# Ubxn1 (UBX domain-containing protein 1), Mus musculus (entries 1 to 201 of 402)

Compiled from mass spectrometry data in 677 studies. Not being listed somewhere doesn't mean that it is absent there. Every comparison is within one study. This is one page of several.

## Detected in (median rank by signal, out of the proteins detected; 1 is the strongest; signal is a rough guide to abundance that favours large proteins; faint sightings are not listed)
  mast cells  rank 260 of 6600 (1 study)
  RAW264.7 cells (Mus musculus with Streptococcus suis)  rank 230 of 2800 (1 study)
  granulosa cells  rank 290 of 3200 (1 study)
  lung adenocarcinoma cells  rank 390 of 5500 (1 study)
  Renca cells  rank 180 of 920 (1 study)
  round spermatids  rank 530 of 6100 (2 studies, 420 to 640)
  blastocyst  rank 510 of 4200 (5 studies, 300 to 670)
  renal proximal tubule cells  rank 370 of 2000 (1 study)
  gastruloids  rank 620 of 5000 (1 study)
  circle of Willis  rank 590 of 4000 (1 study)
  CLU177 cells  rank 600 of 4100 (1 study)
  morula  rank 470 of 2400 (4 studies, 200 to 700)
  pluripotent stem cells  rank 870 of 7000 (1 study)
  spermatocytes  rank 890 of 7000 (1 study)
  gonadal white adipocytes  rank 930 of 7600 (1 study)
  pancreatic epithelial cells  rank 780 of 5400 (1 study)
  KPK cells  rank 650 of 3700 (1 study)
  neuroblastoma tumor  rank 980 of 8200 (2 studies, 740 to 1200)
  pancreatic cancer cells  rank 960 of 7100 (1 study)
  BV-2 cells  rank 910 of 6100 (4 studies, 580 to 960)
  MC3T3 cells  rank 260 of 480 (1 study)
  8-cell embryo  rank 590 of 2400 (3 studies, 470 to 900)
  Hepa 1-6 cells  rank 960 of 6100 (2 studies, 700 to 1200)
  activated CD4+ T cells  rank 840 of 4600 (2 studies, 640 to 1000)
  embryonic cerebral cortex  rank 970 of 6200 (2 studies, 690 to 1300)
  immortalized bone marrow-derived macrophages  rank 820 of 4400 (5 studies, 460 to 1200)
  late 2-cell embryo  rank 900 of 5200 (2 studies, 680 to 1100)
  AML12 cells  rank 800 of 4100 (3 studies, 720 to 940)
  small cell lung cancer cells  rank 960 of 5700 (1 study)
  testis  rank 950 of 5500 (8 studies, middle half 860 to 1000)
  pancreatic cancer organoids  rank 930 of 5100 (1 study)
  inhibitory forebrain neurons  rank 810 of 3800 (1 study)
  hematopoietic progenitor cells  rank 1100 of 6600 (1 study)
  neural progenitor cells  rank 920 of 4600 (2 studies, 770 to 1100)
  embryonic stem cells  rank 960 of 4900 (26 studies, middle half 750 to 1300)
  Ba/F3 cells  rank 980 of 4900 (3 studies, 740 to 1400)
  NCU10K cells  rank 860 of 3600 (1 study)
  femur  rank 1200 of 6200 (1 study)
  NIH-3T3 cells  rank 1000 of 4600 (8 studies, middle half 680 to 1100)
  cultured microglia  rank 1200 of 7000 (1 study)
  blood plasma  rank 730 of 2400 (1 study)
  bEnd.3 cells  rank 1100 of 5300 (2 studies, 870 to 1300)
  visceral adipose tissue  rank 1200 of 6300 (2 studies, 420 to 1900)
  MII oocytes  rank 1100 of 5200 (3 studies, 820 to 1600)
  oocytes  rank 800 of 2800 (6 studies, 260 to 1300)
  fibroblasts  rank 1200 of 6400 (2 studies, 740 to 1700)
  4-cell embryo  rank 910 of 3600 (2 studies, 620 to 1200)
  mammary tumor cells  rank 800 of 2800 (2 studies, 620 to 980)
  cardiac endothelial cells  rank 700 of 2100 (1 study)
  primary hepatocytes  rank 1100 of 4900 (2 studies, 880 to 1300)
  BMA3.1A7 cells  rank 1100 of 5500 (1 study)
  cardiac outflow tract  rank 1200 of 6200 (1 study)
  CGR8 cells  rank 1200 of 6000 (1 study)
  hepatoma cells  rank 1400 of 8600 (1 study)
  oocytes and preimplantation embryos  rank 800 of 2600 (1 study)
  bone marrow inflammatory monocytes  rank 1300 of 6700 (1 study)
  CD8+ T cells  rank 1300 of 6500 (15 studies, middle half 960 to 1800)
  spermatogonia  rank 1200 of 5900 (2 studies, 900 to 1500)
  induced regulatory T cells  rank 980 of 3800 (1 study)
  Th17 cells  rank 1100 of 4600 (2 studies, 960 to 1200)
  triceps brachii muscle  rank 720 of 2000 (1 study)
  thymus  rank 1400 of 7800 (3 studies, 1200 to 1900)
  Hoxb8 progenitor cells  rank 1100 of 4800 (1 study)
  late 1-cell embryo  rank 1200 of 5200 (2 studies, 740 to 1700)
  aorta  rank 1100 of 4200 (2 studies, 700 to 1500)
  gastrocnemius muscle  rank 970 of 3400 (5 studies, 550 to 1300)
  head  rank 1300 of 5800 (1 study)
  LM3 cells  rank 1300 of 5800 (1 study)
  embryonic fibroblasts  rank 1200 of 5300 (24 studies, middle half 1000 to 1700)
  subcutaneous adipose tissue  rank 1300 of 6200 (2 studies, 680 to 2000)
  pelvis  rank 1300 of 6100 (1 study)
  leukemia stem cells  rank 1300 of 6100 (2 studies, 1100 to 1600)
  proximal colon  rank 1300 of 5900 (1 study)
  rectus femoris muscle  rank 890 of 2700 (1 study)
  kidney medullary cells  rank 1100 of 4200 (1 study)
  muscle  rank 1000 of 3500 (2 studies, 880 to 1200)
  MEF cells  rank 1200 of 5100 (1 study)
  soleus muscle  rank 1200 of 4500 (6 studies, 770 to 2000)
  CD4+ T cells  rank 1400 of 6600 (8 studies, middle half 960 to 1600)
  RAW264.7 cells  rank 1200 of 4900 (5 studies, 860 to 1600)
  right atrium  rank 1300 of 5500 (2 studies, 1000 to 1600)
  mIMCD-3 cells  rank 1300 of 5100 (2 studies, 1200 to 1300)
  subcutaneous white adipose tissue  rank 1400 of 6100 (3 studies, 1200 to 3300)
  left ventricle  rank 1200 of 4700 (6 studies, 1100 to 1600)
  blood basophils  rank 1100 of 3700 (1 study)
  forearm bone  rank 1400 of 6400 (1 study)
  blood progenitor cells  rank 1600 of 8300 (1 study)
  marginal zone B cells  rank 1300 of 4900 (1 study)
  Hoxb8-derived macrophages  rank 1200 of 4300 (1 study)
  splenic marginal zone B cells  rank 1300 of 4900 (1 study)
  macrophages  rank 1400 of 5500 (2 studies, 1300 to 1400)
  paw skin  rank 1500 of 6900 (2 studies, 1400 to 1600)
  ovary  rank 1500 of 6900 (2 studies, 1500 to 1600)
  bone marrow pro/pre-B cells  rank 1200 of 4200 (1 study)
  spleen  rank 1500 of 6600 (11 studies, middle half 1400 to 2100)
  cytotoxic T cells  rank 1500 of 6600 (5 studies, 1100 to 1800)
  left atrium  rank 1300 of 5300 (2 studies, 1200 to 1500)
  osteoclasts  rank 1100 of 3400 (1 study)
  bone marrow  rank 1500 of 6200 (3 studies, 1500 to 2400)
  hypothalamus  rank 1500 of 6200 (6 studies, 400 to 2300)
  distal colon  rank 1500 of 6000 (1 study)
  pre-B cells  rank 1000 of 3000 (2 studies, 960 to 1100)
  neocortex  rank 1400 of 5100 (1 study)
  fetal liver HSPCs  rank 1200 of 3800 (1 study)
  MutuDC cells  rank 1500 of 6400 (1 study)
  embryo  rank 1400 of 5400 (2 studies, 1300 to 1500)
  activated B cells  rank 1700 of 7800 (2 studies, 1200 to 2100)
  Th2 cells  rank 1600 of 7200 (2 studies, 1300 to 2000)
  right ventricle  rank 1300 of 4800 (4 studies, 1100 to 1500)
  calvarial osteoblasts  rank 1400 of 4800 (1 study)
  AML cells  rank 1500 of 5600 (1 study)
  microglia  rank 1500 of 6000 (9 studies, middle half 970 to 1700)
  kidney glomerulus  rank 1800 of 8800 (1 study)
  nucleus accumbens  rank 1400 of 5400 (1 study)
  tail tendon  rank 960 of 2300 (1 study)
  stomach  rank 1700 of 7700 (3 studies, 830 to 3600)
  retina  rank 1300 of 4500 (12 studies, middle half 1100 to 1600)
  T cells  rank 1600 of 6100 (3 studies, 1500 to 2200)
  glomerulus  rank 1400 of 5100 (4 studies, 1000 to 2700)
  posterior presomitic mesoderm  rank 1700 of 7400 (1 study)
  epididymal white adipose tissue  rank 1400 of 4800 (5 studies, 1100 to 2100)
  J774A.1 cells  rank 1600 of 5900 (1 study)
  skeletal muscle  rank 1200 of 3600 (13 studies, middle half 1100 to 1600)
  dorsal root ganglion  rank 1800 of 7900 (3 studies, 1800 to 2100)
  iKras PDAC cells  rank 1500 of 5100 (1 study)
  Neuro-2a cells  rank 1700 of 6900 (3 studies, 1300 to 2500)
  ileum  rank 1600 of 6100 (1 study)
  GT1-7 cells  rank 1300 of 3700 (1 study)
  bone marrow-derived macrophages  rank 1400 of 4300 (12 studies, middle half 1200 to 1800)
  neural stem cells  rank 1300 of 4000 (3 studies, 1000 to 1400)
  intestine  rank 1800 of 7600 (3 studies, 340 to 1900)
  RIL-175 cells  rank 910 of 1900 (1 study)
  LSK hematopoietic stem and progenitor cells  rank 820 of 1500 (1 study)
  peripheral nerve  rank 1100 of 2900 (1 study)
  reticulocytes  rank 940 of 2000 (1 study)
  lens fiber cells  rank 1000 of 2300 (1 study)
  γδT17 cells  rank 1700 of 6100 (1 study)
  B16-F10 cells  rank 1800 of 7400 (1 study)
  lens  rank 1200 of 3100 (2 studies, 1100 to 1200)
  kidney  rank 1600 of 5900 (16 studies, middle half 1200 to 2200)
  spinal cord macrophages  rank 1900 of 8400 (1 study)
  skin fibroblasts  rank 1600 of 5400 (1 study)
  liver  rank 1500 of 4800 (81 studies, middle half 1100 to 1800)
  Hoxb8-FL cells  rank 1100 of 2600 (1 study)
  lung tumor  rank 1500 of 5000 (2 studies, 990 to 2000)
  tenocytes  rank 1700 of 6200 (1 study)
  immortalized macrophages  rank 1300 of 3400 (2 studies, 880 to 1700)
  glomerular endothelial cells  rank 1400 of 4000 (1 study)
  lacrimal gland  rank 830 of 1500 (1 study)
  somites  rank 1900 of 7500 (1 study)
  KP-1 cells  rank 1300 of 3600 (1 study)
  kidney abscess (Mus musculus with Staphylococcus aureus)  rank 1000 of 2100 (1 study)
  lung  rank 1700 of 5800 (17 studies, middle half 1500 to 3200)
  hematopoietic stem cells  rank 1600 of 5100 (2 studies, 1100 to 2100)
  spleen B cells  rank 1700 of 5900 (2 studies, 1600 to 1800)
  cerebellum  rank 1700 of 6000 (7 studies, 830 to 2700)
  2-cell embryo  rank 1100 of 2200 (1 study)
  peritoneal macrophages  rank 1900 of 6800 (1 study)
  C2C12 myoblasts  rank 930 of 1700 (1 study)
  full-grown oocytes  rank 1300 of 3200 (2 studies, 1000 to 1600)
  Paneth cells (Mus musculus with Salmonella enterica)  rank 1500 of 4600 (1 study)
  lineage-negative bone marrow cells  rank 1500 of 4000 (1 study)
  Paneth cells  rank 1600 of 4600 (1 study)
  splenic red pulp macrophages  rank 1900 of 6400 (1 study)
  sciatic nerve  rank 1700 of 5500 (6 studies, 840 to 2000)
  adipose tissue  rank 1900 of 6500 (1 study)
  midbrain  rank 1700 of 5100 (1 study)
  dentate gyrus granule cell layer  rank 1500 of 3700 (1 study)
  anterior presomitic mesoderm  rank 2100 of 7500 (1 study)
  EpH4 cells  rank 1000 of 1800 (1 study)
  intestinal organoids  rank 1600 of 4600 (3 studies, 930 to 1800)
  neural retina  rank 1900 of 6200 (2 studies, 1100 to 2700)
  tibialis anterior muscle  rank 1100 of 2000 (3 studies)
  heart left ventricle  rank 1400 of 3200 (6 studies, 900 to 2500)
  intestinal crypts  rank 1600 of 4100 (1 study)
  Hoxb8-derived neutrophils  rank 1500 of 3900 (1 study)
  muscle-tendon junction  rank 1400 of 3400 (1 study)
  muscle stem cells  rank 1900 of 5900 (2 studies, 1200 to 2600)
  dentate gyrus  rank 1700 of 4700 (1 study)
  brainstem  rank 1800 of 5000 (2 studies, 1700 to 1800)
  MPC3 cells  rank 1300 of 2500 (1 study)
  Y1 cells  rank 1500 of 3400 (1 study)
  cortical neurons  rank 1800 of 5200 (8 studies, middle half 1200 to 2200)
  jejunum  rank 1900 of 5400 (3 studies, 1300 to 3400)
  hippocampal CA pyramidal cell layer  rank 1600 of 3800 (1 study)
  kidney tubules  rank 2000 of 6100 (2 studies, 1600 to 2400)
  heart  rank 1600 of 4000 (28 studies, middle half 1300 to 1800)
  naive CD4+ T cells  rank 1600 of 3800 (3 studies, 550 to 2100)
  hepatocytes  rank 1900 of 5300 (4 studies, 740 to 4000)
  podocytes  rank 1900 of 5500 (2 studies, 1800 to 2100)
  cortex  rank 1700 of 4200 (3 studies, 1400 to 2400)
  lymph node T cells  rank 2200 of 7000 (1 study)
  hippocampus  rank 1800 of 4800 (31 studies, middle half 1300 to 2600)
  spleen T cells  rank 1500 of 3300 (1 study)
  brown adipose tissue  rank 1800 of 4700 (8 studies, middle half 1500 to 2200)
  retinal progenitor cells  rank 1800 of 4700 (1 study)
  forebrain excitatory neurons  rank 1800 of 4700 (1 study)
  prostate  rank 1500 of 3100 (2 studies, 1300 to 1700)
  Pfa1 embryonic fibroblasts  rank 1400 of 2800 (1 study)
  cerebral cortex  rank 2000 of 5400 (12 studies, middle half 1500 to 2200)
  kidney cortex  rank 1100 of 1800 (1 study)